**Proximity proteome of an H3K9me3 reader (CBX1 chromodomain) in mouse embryonic stem cells**

Mouse embryonic stem cells stably expressed an engineered chromatin reader, built from the CBX1 (HP1β) chromodomain, fused to the promiscuous biotin ligase BASU. The CBX1 chromodomain recognises histone H3 trimethylated at lysine 9, a hallmark of constitutive heterochromatin. Biotinylated proteins were captured from nuclear lysates with streptavidin under stringent washes and compared with cells expressing nuclear BASU without a reader domain.

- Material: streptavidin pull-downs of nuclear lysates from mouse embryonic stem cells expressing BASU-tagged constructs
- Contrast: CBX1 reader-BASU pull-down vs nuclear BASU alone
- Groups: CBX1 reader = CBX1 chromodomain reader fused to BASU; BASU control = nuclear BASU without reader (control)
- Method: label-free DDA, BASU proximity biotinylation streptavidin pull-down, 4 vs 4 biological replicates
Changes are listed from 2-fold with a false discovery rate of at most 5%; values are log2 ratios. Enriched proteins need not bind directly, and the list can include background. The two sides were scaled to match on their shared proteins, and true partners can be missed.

Of 497 proteins tested, 79 were enriched.

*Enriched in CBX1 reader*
- Jarid2 – Protein Jumonji [Q62315] — +3.8, q=2e-05
- Ehmt1 – Histone-lysine N-methyltransferase EHMT1 [Q5DW34] — +3.7, q=5e-05
- Atrx – Transcriptional regulator ATRX [Q61687] — +3.6, q=6e-07
- Orc2 – Origin recognition complex subunit 2 [Q60862] — +3.6, q=2e-07
- Znf518b – Zinc finger protein 518B [B2RRE4] — +3.5, q=8e-06
- Acd – Adrenocortical dysplasia protein [Q5EE38] — +3.2, q=4e-07
- Zfp280b – Zinc finger protein 280B [Q505F4] — +3.0, q=4e-07
- LRWD1 – Leucine-rich repeat and WD repeat-containing protein 1 [Q8BUI3] — +2.9, q=2e-06
- Ahdc1 – Transcription factor Gibbin [Q6PAL7] — +2.8, q=0.0001
- Mki67 – Proliferation marker protein Ki-67 [E9PVX6] — +2.6, q=3e-07
- Adnp2 – Activity-dependent neuroprotector homeobox protein 2 [Q8CHC8] — +2.5, q=9e-06
- Casz1 – Zinc finger protein castor homolog 1 [Q9CWL2] — +2.4, q=0.001
- Wiz – Protein Wiz [O88286] — +2.4, q=4e-07
- Arhgap11a – Rho GTPase-activating protein 11A [Q80Y19] — +2.3, q=5e-05
- Trip12 – E3 ubiquitin-protein ligase TRIP12 [G5E870] — +2.3, q=1e-05
- Tpx2 – Targeting protein for Xklp2 [A2APB8] — +2.2, q=7e-07
- Incenp – Inner centromere protein [Q9WU62] — +2.2, q=1e-05
- Pogz – Pogo transposable element with ZNF domain [Q8BZH4] — +2.1, q=0.0001
- Kif22 – Kinesin-like protein KIF22 [Q3V300] — +2.0, q=0.0007
- Cdca5 – Sororin [Q9CPY3] — +2.0, q=4e-05
- Baz1b – Tyrosine-protein kinase BAZ1B [Q9Z277] — +2.0, q=8e-07
- Mphosph8 – M-phase phosphoprotein 8 [Q3TYA6] — +1.9, q=9e-05
- Cdca2 – Cell division cycle-associated protein 2 [Q14B71] — +1.9, q=1e-05
- Atad5 – ATPase family AAA domain-containing protein 5 [Q4QY64] — +1.9, q=1e-05
- Smchd1 – Structural maintenance of chromosomes flexible hinge domain-containing protein 1 [Q6P5D8] — +1.9, q=1e-05
- Brd7 – Bromodomain-containing protein 7 [O88665] — +1.8, q=0.01
- Numa1 – Nuclear mitotic apparatus protein 1 [E9Q7G0] — +1.7, q=2e-06
- Rnf169 – E3 ubiquitin-protein ligase RNF169 [E9Q7F2] — +1.7, q=0.004
- Tmpo – Lamina-associated polypeptide 2, isoforms alpha/zeta [Q61033] — +1.6, q=9e-07
- Hdgfl2 – Hepatoma-derived growth factor-related protein 2 [Q3UMU9] — +1.6, q=0.0007
- Sgo2a – Shugoshin 2A [Q7TSY8] — +1.6, q=3e-05
- Glyr1 – Cytokine-like nuclear factor N-PAC [Q922P9] — +1.6, q=0.004
- Kdm2a – Lysine-specific demethylase 2A [P59997] — +1.6, q=0.0009
- Mtf2 – Metal-response element-binding transcription factor 2 [Q02395] — +1.6, q=0.001
- Rsf1 – Remodeling and spacing factor 1 [E9PWW9] — +1.5, q=0.001
- Pwwp3a – PWWP domain-containing DNA repair factor 3A [Q6DID5] — +1.5, q=3e-05
- Hells – Lymphocyte-specific helicase [Q60848] — +1.5, q=2e-05
- AU041133 – Expressed sequence AU041133 [A0A0J9YVH3] — +1.5, q=0.03
- Nsd1 – Histone-lysine N-methyltransferase, H3 lysine-36 specific [O88491] — +1.5, q=1e-05
- Psip1 – PC4 and SFRS1-interacting protein [Q99JF8] — +1.5, q=0.0002
- Fam169a – Soluble lamin-associated protein of 75 kDa [Q5XG69] — +1.5, q=0.01
- Dnmt1 – DNA (cytosine-5)-methyltransferase 1 [P13864] — +1.4, q=5e-05
- Zfp292 – Zinc finger protein 292 [Q9Z2U2] — +1.4, q=0.0005
- Rif1 – Telomere-associated protein RIF1 [Q6PR54] — +1.4, q=2e-06
- Uhrf1 – E3 ubiquitin-protein ligase UHRF1 [Q8VDF2] — +1.4, q=4e-05
- Nsd2 – Histone-lysine N-methyltransferase NSD2 [Q8BVE8] — +1.4, q=0.01
- Q80WR5 – UPF0688 protein C1orf174 homolog — +1.3, q=0.0005
- Top2a – DNA topoisomerase 2-alpha [Q01320] — +1.3, q=0.0001
- Znf518a – Zinc finger protein 518A [B2RRF6] — +1.3, q=0.02
- Brd2 – Bromodomain-containing protein 2 [Q7JJ13] — +1.3, q=0.003
- Parp1 – Poly [ADP-ribose] polymerase 1 [P11103] — +1.3, q=0.0007
- Nipbl – Nipped-B-like protein [Q6KCD5] — +1.3, q=0.01
- Nfatc2ip – NFATC2-interacting protein [O09130] — +1.3, q=0.001
- Ahctf1 – Protein ELYS [Q8CJF7] — +1.3, q=0.001
- Baz2a – Bromodomain adjacent to zinc finger domain protein 2A [Q91YE5] — +1.2, q=0.003
- Rbpj – Recombining binding protein suppressor of hairless [P31266] — +1.2, q=0.0005
- Znf24 – Zinc finger protein 24 [Q91VN1] — +1.2, q=0.0003
- Cbx3 – Chromobox protein homolog 3 [P23198] — +1.2, q=0.0003
- Bud31 – Protein BUD31 homolog [Q6PGH1] — +1.2, q=0.001
- Champ1 – Chromosome alignment-maintaining phosphoprotein 1 [Q8K327] — +1.2, q=4e-05
- Znf462 – Zinc finger protein 462 [B1AWL2] — +1.2, q=0.0009
- Chaf1a – Chromatin assembly factor 1 subunit A [Q9QWF0] — +1.2, q=0.01
- Srcap – Snf2-related CREBBP activator protein [A0A087WQ44] — +1.2, q=0.005
- Rlf – Rearranged L-myc fusion sequence [A2A7F4] — +1.1, q=0.01
- Kdm4b – Lysine-specific demethylase 4B [Q91VY5] — +1.1, q=0.0004
- Trir – Telomerase RNA component interacting RNase [Q9D735] — +1.1, q=0.009
- Ssrp1 – FACT complex subunit SSRP1 [Q08943] — +1.0, q=0.0008
- Frg1 – Protein FRG1 [P97376] — +1.0, q=7e-05

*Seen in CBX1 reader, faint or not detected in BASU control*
- Cbx1 – Chromobox protein homolog 1 [P83917] — 4/4 replicates
- Tinf2 – TERF1-interacting nuclear factor 2 [Q9QXG9] — 4/4 replicates
- Mis18bp1 – Mis18-binding protein 1 [Q80WQ8] — 4/4 replicates
- Orc3 – Origin recognition complex subunit 3 [Q9JK30] — 4/4 replicates
- Lrif1 – Ligand-dependent nuclear receptor-interacting factor 1 [Q8CDD9] — 4/4 replicates
- Mpg – DNA-3-methyladenine glycosylase [Q04841] — 4/4 replicates
- Setdb1 – Histone-lysine N-methyltransferase SETDB1 [O88974] — 4/4 replicates
- Epop – Elongin BC and Polycomb repressive complex 2-associated protein [Q7TNS8] — 4/4 replicates
- Usp3 – Ubiquitin carboxyl-terminal hydrolase 3 [Q91W36] — 4/4 replicates
- Q6PHP4 — 4/4 replicates
- Rest – RE1-silencing transcription factor [Q8VIG1] — 4/4 replicates

Enriched proteins are dominated by H3K9 methylation and heterochromatin machinery, including the methyltransferases SETDB1 and EHMT1, the EHMT partner WIZ, MPHOSPH8 and ATRX. Origin recognition complex subunits ORC2 and ORC3 with their heterochromatin adaptor LRWD1 also stand out, consistent with ORC's association with HP1-bound chromatin. Mitotic and centromeric proteins such as INCENP, Ki-67 and sororin point to pericentric heterochromatin being labelled.